== P-loop containing nucleoside triphosphate hydrolases superfamily protein (At5g61450) in Arabidopsis thaliana ==

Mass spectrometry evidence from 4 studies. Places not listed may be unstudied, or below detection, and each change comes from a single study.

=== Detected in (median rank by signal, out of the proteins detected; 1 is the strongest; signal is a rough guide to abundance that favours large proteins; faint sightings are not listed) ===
leaf  #1500 of 2600 (1 study)
seedling  #3300 of 5800 (1 study)
cell suspension culture  #3200 of 4800 (1 study)

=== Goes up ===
nitrogen starvation vs control with nitrogen [Arabidopsis thaliana Col-0 plants]: 9.6x (n=4)
nitrogen starvation vs control with nitrogen, in atg7 knockout [Arabidopsis thaliana plants]: 5.1x (n=4)

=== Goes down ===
light-grown vs dark-grown [Arabidopsis thaliana cell suspension cultures]: 1.5x (n=4)
carbon starvation vs control with carbon, in atg5 knockout [Arabidopsis thaliana plants]: 3.1x (n=4)
carbon starvation vs control with carbon, in atg8 nine-gene mutant [Arabidopsis thaliana plants]: 4.7x (n=4)